## Sus scrofa SLC16A10 (Solute carrier family 16 member 10)

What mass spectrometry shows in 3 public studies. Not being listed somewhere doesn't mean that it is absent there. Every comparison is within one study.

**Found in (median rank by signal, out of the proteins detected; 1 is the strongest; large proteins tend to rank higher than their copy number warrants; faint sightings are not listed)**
- pancreas | rank 1000 of 6500 (2 studies, 730 to 1400)
- jejunum | rank 1500 of 3500 (1 study)
- ileum | rank 2000 of 3300 (1 study)

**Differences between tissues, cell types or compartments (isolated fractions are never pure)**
- jejunum vs proximal colon — gastrointestinal mucus of adult pig — 1.3x lower (n=3)